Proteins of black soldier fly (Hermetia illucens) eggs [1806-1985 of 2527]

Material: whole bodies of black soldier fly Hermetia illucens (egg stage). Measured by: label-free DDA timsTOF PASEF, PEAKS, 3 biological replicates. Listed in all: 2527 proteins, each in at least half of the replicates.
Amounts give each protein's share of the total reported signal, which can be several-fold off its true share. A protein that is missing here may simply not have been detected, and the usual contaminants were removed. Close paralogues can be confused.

XP_037910085.1 – fructose-1 6-bisphosphatase 1 isoform X2 [0.43 ppm]
XP_037912952.1 – BUD13 homolog [0.43 ppm]
XP_037927183.1 – chromatin accessibility complex 16kD protein [0.43 ppm, seen in 2 of 3]
XP_037905831.1 – liver carboxylesterase-like [0.43 ppm]
XP_037925128.1 – spermidine synthase-like [0.43 ppm, seen in 2 of 3]
XP_037911335.1 – very long-chain-fatty-acid--CoA ligase bubblegum-like [0.43 ppm]
XP_037907684.1 – sideroflexin-2 [0.43 ppm, seen in 2 of 3]
XP_037918480.1 – patronin isoform X4 [0.42 ppm]
XP_037927057.1 – cullin-2 [0.42 ppm, seen in 2 of 3]
XP_037913751.1 – X-ray repair cross-complementing protein 5-like [0.42 ppm]
XP_037915588.1 – coiled-coil and C2 domain-containing protein 1-like isoform X2 [0.42 ppm]
XP_037924701.1 – DNA topoisomerase 2-binding protein 1-B [0.42 ppm]
XP_037922923.1 – exosome complex component RRP42 [0.42 ppm]
XP_037926415.1 – malectin [0.42 ppm]
XP_037915330.1 – E3 ubiquitin-protein ligase RMND5A isoform X2 [0.42 ppm, seen in 2 of 3]
XP_037924633.1 – coiled-coil domain-containing protein 134-like [0.42 ppm]
XP_037904193.1 – dolichyl-diphosphooligosaccharide--protein glycosyltransferase subunit DAD1 [0.42 ppm]
XP_037902927.1 – 39S ribosomal protein L4 mitochondrial [0.42 ppm]
XP_037927081.1 – protein CDV3 homolog isoform X1 [0.41 ppm]
XP_037903025.1 – WD repeat-containing protein 48 homolog isoform X2 [0.41 ppm]
XP_037920984.1 – coiled-coil-helix-coiled-coil-helix domain-containing protein 2 isoform X2 [0.41 ppm, seen in 2 of 3]
XP_037911944.1 – prolactin regulatory element-binding protein [0.41 ppm]
XP_037902959.1 – putative E3 ubiquitin-protein ligase UBR7 [0.41 ppm]
XP_037919955.1 – 39S ribosomal protein L16 mitochondrial [0.41 ppm]
XP_037924154.1 – uncharacterized protein LOC119659901 [0.41 ppm]
XP_037920449.1 – ubiquitin carboxyl-terminal hydrolase MINDY-3 homolog isoform X2 [0.41 ppm]
XP_037906441.1 – pre-mRNA-processing factor 6 [0.41 ppm]
XP_037903605.1 – protein seele [0.41 ppm, seen in 2 of 3]
XP_037915642.1 – ATP synthase subunit s mitochondrial [0.4 ppm]
XP_037911114.1 – uncharacterized protein LOC119651550 [0.4 ppm]
XP_037919138.1 – coronin-7 isoform X3 [0.4 ppm]
XP_037912184.1 – protein transport protein Sec24A [0.4 ppm]
XP_037924818.1 – L-galactose dehydrogenase-like [0.4 ppm]
XP_037912288.1 – V-type proton ATPase 116 kDa subunit a1 isoform X3 [0.4 ppm, seen in 2 of 3]
XP_037927014.1 – syntenin-1-like [0.4 ppm]
XP_037912818.1 – ribonuclease Z mitochondrial [0.4 ppm]
XP_037909313.1 – structural maintenance of chromosomes protein 1A [0.4 ppm, seen in 2 of 3]
XP_037920519.1 – sorting nexin-32 isoform X2 [0.4 ppm, seen in 2 of 3]
XP_037924228.1 – venom protease-like [0.4 ppm]
XP_037920405.1 – LSM12 homolog A [0.4 ppm]
XP_037915466.1 – longitudinals lacking protein-like [0.4 ppm, seen in 2 of 3]
XP_037902432.1 – peroxisomal membrane protein PEX14 [0.4 ppm]
XP_037912817.1 – translocation protein SEC62 isoform X2 [0.4 ppm]
XP_037908493.1 – cytochrome b-c1 complex subunit 8 [0.39 ppm, seen in 2 of 3]
XP_037921464.1 – 60S ribosomal export protein NMD3 [0.39 ppm]
XP_037915707.1 – probable 28S ribosomal protein S25 mitochondrial [0.39 ppm]
XP_037914331.1 – probable peroxisomal acyl-coenzyme A oxidase 1 [0.39 ppm]
XP_037904564.1 – probable helicase with zinc finger domain [0.39 ppm, seen in 2 of 3]
XP_037914259.1 – pleckstrin homology-like domain family B member 1 isoform X2 [0.39 ppm, seen in 2 of 3]
XP_037926530.1 – protein O-glucosyltransferase 2-like [0.39 ppm]
XP_037911063.1 – MTOR-associated protein MEAK7 [0.39 ppm]
XP_037924566.1 – transcription termination factor 2 isoform X2 [0.39 ppm]
XP_037902544.1 – peroxisomal leader peptide-processing protease [0.39 ppm]
XP_037917291.1 – guanine nucleotide-binding protein subunit beta-like protein 1 [0.39 ppm]
XP_037916301.1 – THO complex subunit 5 homolog isoform X1 [0.38 ppm]
XP_037919131.1 – DNA topoisomerase I mitochondrial isoform X1 [0.38 ppm]
XP_037924950.1 – mitotic spindle assembly checkpoint protein MAD1 isoform X1 [0.38 ppm]
XP_037918139.1 – histone H1-II-like [0.38 ppm, seen in 2 of 3]
XP_037902502.1 – tetratricopeptide repeat protein 37 [0.38 ppm]
XP_037918877.1 – osteopetrosis-associated transmembrane protein 1 [0.38 ppm]
XP_037909643.1 – dolichyl-diphosphooligosaccharide--protein glycosyltransferase subunit STT3B [0.38 ppm]
XP_037925837.1 – myotrophin [0.38 ppm, seen in 2 of 3]
XP_037911723.1 – bromodomain adjacent to zinc finger domain protein 1A [0.38 ppm]
XP_037925595.1 – glutamine--fructose-6-phosphate aminotransferase [isomerizing] 2 isoform X8 [0.38 ppm]
XP_037914776.1 – septin-2 isoform X2 [0.38 ppm, seen in 2 of 3]
XP_037905768.1 – uracil phosphoribosyltransferase homolog [0.38 ppm, seen in 2 of 3]
XP_037924914.1 – SWI/SNF-related matrix-associated actin-dependent regulator of chromatin subfamily B member 1 isoform X2 [0.38 ppm, seen in 2 of 3]
XP_037925666.1 – calcium/calmodulin-dependent protein kinase type II alpha chain isoform X17 [0.37 ppm]
XP_037920545.1 – probable cytochrome P450 4d14 [0.37 ppm]
XP_037916998.1 – poly(U)-binding-splicing factor half pint isoform X3 [0.37 ppm, seen in 2 of 3]
XP_037924233.1 – exosome complex component RRP46 [0.37 ppm]
XP_037908164.1 – all trans-polyprenyl-diphosphate synthase PDSS2 [0.37 ppm]
XP_037902710.1 – cyclin-dependent kinase 6 [0.37 ppm]
XP_037921987.1 – FAS-associated factor 2 [0.37 ppm]
XP_037921116.1 – loricrin [0.37 ppm]
XP_037906769.1 – plasma kallikrein-like [0.37 ppm]
XP_037918722.1 – mitochondrial import inner membrane translocase subunit TIM14 isoform X2 [0.37 ppm, seen in 2 of 3]
XP_037916521.1 – general odorant-binding protein 99b-like [0.37 ppm, seen in 2 of 3]
XP_037905246.1 – probable serine hydrolase isoform X2 [0.37 ppm]
XP_037919899.1 – geminin isoform X2 [0.37 ppm, seen in 2 of 3]
XP_037926218.1 – uncharacterized protein LOC119661101 [0.37 ppm]
XP_037918063.1 – josephin-like protein [0.37 ppm]
XP_037905675.1 – dosage compensation regulator [0.37 ppm]
XP_037910869.1 – protein UBASH3A homolog isoform X2 [0.37 ppm, seen in 2 of 3]
XP_037903354.1 – septin-7 isoform X9 [0.36 ppm, seen in 2 of 3]
XP_037922630.1 – polyadenylate-binding protein 2 [0.36 ppm, seen in 2 of 3]
XP_037913355.1 – cyclin-dependent kinase 2 isoform X1 [0.36 ppm]
XP_037909925.1 – adenylosuccinate synthetase isoform X2 [0.36 ppm]
XP_037918885.1 – protein phosphatase PTC7 homolog [0.36 ppm]
XP_037914490.1 – golgin subfamily A member 2 [0.36 ppm]
XP_037925026.1 – probable 39S ribosomal protein L45 mitochondrial [0.36 ppm]
XP_037912657.1 – 2-(3-amino-3-carboxypropyl)histidine synthase subunit 2 [0.36 ppm]
XP_037904387.1 – uncharacterized protein LOC119647504 [0.36 ppm]
XP_037923669.1 – cyclin-H [0.36 ppm]
XP_037918273.1 – enoyl-CoA hydratase domain-containing protein 3 mitochondrial isoform X2 [0.36 ppm, seen in 2 of 3]
XP_037912763.1 – protein CREG1-like [0.36 ppm, seen in 2 of 3]
XP_037905861.1 – THUMP domain-containing protein 1 homolog [0.35 ppm]
XP_037905321.1 – IST1 homolog isoform X4 [0.35 ppm]
XP_037919647.1 – cell division cycle and apoptosis regulator protein 1-like [0.35 ppm]
XP_037909517.1 – sphingolipid delta(4)-desaturase DES1 [0.35 ppm]
XP_037924363.1 – uncharacterized protein LOC119660057 [0.35 ppm]
XP_037904258.1 – G2/mitotic-specific cyclin-B [0.35 ppm]
XP_037913182.1 – N-acetylneuraminate lyase-like [0.35 ppm]
XP_037907759.1 – transmembrane emp24 domain-containing protein 6 [0.35 ppm]
XP_037917407.1 – gamma-tubulin complex component 2 homolog isoform X2 [0.34 ppm]
XP_037920404.1 – TIP41-like protein [0.34 ppm]
XP_037918801.1 – putative leucine-rich repeat-containing protein DDB_G0290503 [0.34 ppm]
XP_037920646.1 – synaptobrevin homolog YKT6 [0.34 ppm]
XP_037917744.1 – inactive peptidyl-prolyl cis-trans isomerase shutdown-like [0.34 ppm]
XP_037905888.1 – gram-negative bacteria-binding protein 1-like [0.34 ppm]
XP_037912604.1 – uncharacterized protein LOC119652493 [0.34 ppm]
XP_037923340.1 – mediator of RNA polymerase II transcription subunit 4 [0.34 ppm]
XP_037908374.1 – protein lingerer isoform X3 [0.34 ppm, seen in 2 of 3]
XP_037916392.1 – origin recognition complex subunit 3 [0.34 ppm, seen in 2 of 3]
XP_037902961.1 – mannose-P-dolichol utilization defect 1 protein homolog [0.33 ppm]
XP_037916931.1 – phenoloxidase-activating factor 2-like [0.33 ppm]
XP_037914834.1 – transmembrane GTPase Marf isoform X5 [0.33 ppm]
XP_037924568.1 – protein arginine methyltransferase NDUFAF7 homolog mitochondrial isoform X2 [0.33 ppm]
XP_037926516.1 – beta-catenin-like protein 1 [0.33 ppm]
XP_037910887.1 – protein yellow [0.33 ppm]
XP_037916934.1 – charged multivesicular body protein 6-A [0.33 ppm]
XP_037915454.1 – sortilin-related receptor-like [0.33 ppm, seen in 2 of 3]
XP_037916835.1 – BSD domain-containing protein 1-A-like [0.33 ppm]
XP_037903039.1 – 'probable U2 small nuclear ribonucleoprotein A'' isoform X1 [0.32 ppm, seen in 2 of 3]
XP_037924871.1 – DNA replication complex GINS protein SLD5 [0.32 ppm, seen in 2 of 3]
XP_037911986.1 – fibrillin-2-like [0.32 ppm]
XP_037903011.1 – serine/threonine-protein phosphatase 2A activator-like [0.32 ppm]
XP_037926987.1 – MOB kinase activator-like 4 [0.32 ppm]
XP_037913419.1 – dynamin-1-like protein isoform X2 [0.32 ppm]
XP_037916890.1 – 39S ribosomal protein L43 mitochondrial [0.32 ppm]
XP_037925923.1 – protein wntless isoform X2 [0.32 ppm, seen in 2 of 3]
XP_037911651.1 – palmitoyltransferase ZDHHC6 isoform X2 [0.32 ppm, seen in 2 of 3]
XP_037917851.1 – uncharacterized protein LOC119655818 [0.32 ppm]
XP_037902653.1 – juvenile hormone epoxide hydrolase 2-like [0.31 ppm]
XP_037919270.1 – lysophosphatidylcholine acyltransferase [0.31 ppm, seen in 2 of 3]
XP_037921175.1 – dynactin subunit 4 [0.31 ppm]
XP_037921216.1 – CD109 antigen-like isoform X13 [0.31 ppm]
XP_037910784.1 – signal recognition particle 14 kDa protein [0.31 ppm]
XP_037916784.1 – 39S ribosomal protein L10 mitochondrial [0.31 ppm]
XP_037908711.1 – uncharacterized protein LOC119650216 [0.31 ppm]
XP_037903892.1 – augmin complex subunit dgt5 [0.3 ppm, seen in 2 of 3]
XP_037920201.1 – probable cytosolic iron-sulfur protein assembly protein Ciao1 [0.3 ppm]
XP_037916272.1 – TP53-regulated inhibitor of apoptosis 1-like [0.3 ppm]
XP_037916910.1 – galectin-9B-like isoform X2 [0.3 ppm, seen in 2 of 3]
XP_037925533.1 – TAR DNA-binding protein 43 isoform X3 [0.3 ppm]
XP_037924654.1 – RNA-binding protein with serine-rich domain 1-A [0.3 ppm]
XP_037920412.1 – regulator of nonsense transcripts 2 [0.3 ppm]
XP_037914781.1 – protein OPI10 homolog [0.3 ppm]
XP_037919330.1 – enhancer of rudimentary homolog [0.3 ppm, seen in 2 of 3]
XP_037910205.1 – ubiquitin thioesterase trabid [0.3 ppm, seen in 2 of 3]
XP_037910994.1 – 50S ribosomal protein L1 [0.3 ppm]
XP_037913726.1 – trafficking kinesin-binding protein milt isoform X1 [0.3 ppm]
XP_037925202.1 – histone-lysine N-methyltransferase Su(var)3-9 [0.3 ppm, seen in 2 of 3]
XP_037923037.1 – short coiled-coil protein B [0.3 ppm, seen in 2 of 3]
XP_037926806.1 – cyclin-Q [0.29 ppm, seen in 2 of 3]
XP_037926484.1 – LYR motif-containing protein 4 [0.29 ppm]
XP_037907823.1 – hemicentin-1 isoform X2 [0.29 ppm, seen in 2 of 3]
XP_037915793.1 – pleckstrin homology domain-containing family F member 1 homolog isoform X1 [0.29 ppm, seen in 2 of 3]
XP_037924895.1 – DDRGK domain-containing protein 1 [0.29 ppm]
XP_037919406.1 – kinesin-like protein Klp10A isoform X3 [0.29 ppm]
XP_037903360.1 – translation initiation factor eIF-2B subunit gamma [0.29 ppm]
XP_037922779.1 – transcription initiation factor IIA subunit 1 isoform X2 [0.28 ppm, seen in 2 of 3]
XP_037912522.1 – probable protein arginine N-methyltransferase 6.1 [0.28 ppm]
XP_037915237.1 – NADH dehydrogenase [ubiquinone] 1 beta subcomplex subunit 11 mitochondrial [0.28 ppm, seen in 2 of 3]
XP_037903887.1 – lipase member H-A-like isoform X2 [0.28 ppm, seen in 2 of 3]
XP_037918605.1 – DNA repair protein RAD50 [0.28 ppm, seen in 2 of 3]
XP_037920805.1 – BTB/POZ domain-containing protein KCTD5 [0.28 ppm]
XP_037905145.1 – protein split ends isoform X3 [0.27 ppm]
XP_037910880.1 – peptide deformylase mitochondrial-like [0.27 ppm]
XP_037908549.1 – phosphatidylserine lipase ABHD16A [0.27 ppm, seen in 2 of 3]
XP_037906358.1 – 2-oxoglutarate dehydrogenase mitochondrial isoform X4 [0.27 ppm]
XP_037915799.1 – NPC intracellular cholesterol transporter 2 homolog a [0.27 ppm]
XP_037904954.1 – tubulin polymerization-promoting protein homolog isoform X1 [0.27 ppm, seen in 2 of 3]
XP_037908949.1 – MIP18 family protein galla-2 [0.27 ppm, seen in 2 of 3]
XP_037927083.1 – oxysterol-binding protein-related protein 9 [0.27 ppm]
XP_037904143.1 – pyroglutamyl-peptidase 1 [0.27 ppm]
XP_037924528.1 – ADP-ribose glycohydrolase ARH3-like isoform X2 [0.27 ppm]
XP_037910771.1 – probable peptidyl-tRNA hydrolase 2 [0.27 ppm, seen in 2 of 3]
XP_037921659.1 – AAC-rich mRNA clone AAC11 protein [0.27 ppm]
XP_037906610.1 – turripeptide Pal9.2-like [0.27 ppm]